# NOP58 (Nucleolar protein 58) in Bos taurus

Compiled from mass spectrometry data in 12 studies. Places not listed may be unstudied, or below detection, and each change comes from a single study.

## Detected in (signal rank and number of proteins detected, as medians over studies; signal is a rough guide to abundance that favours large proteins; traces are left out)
• peripheral blood lymphocytes: #140 of 1900 (1 study)
• blastocyst: #450 of 2200 (2 studies, 350 to 550)
• myoblasts: #780 of 4800 (1 study)
• rumen epithelium: #720 of 3000 (1 study)
• testis: #970 of 4400 (1 study)
• anterior pituitary: #1100 of 3800 (1 study)
• arcuate nucleus: #1200 of 4300 (1 study)
• cumulus cells: #900 of 2100 (1 study)
• MDBK cells (Bos taurus with Caprine alphaherpesvirus 1): #1400 of 3100 (1 study)
• MDBK cells: #1400 of 3100 (1 study)
• granulosa cells: #1800 of 4100 (1 study)

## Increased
• pools of 4 in vivo-developed embryos from Holstein donor cows; blastocyst vs 8-12 cell stage: quantified only in blastocyst (n=4)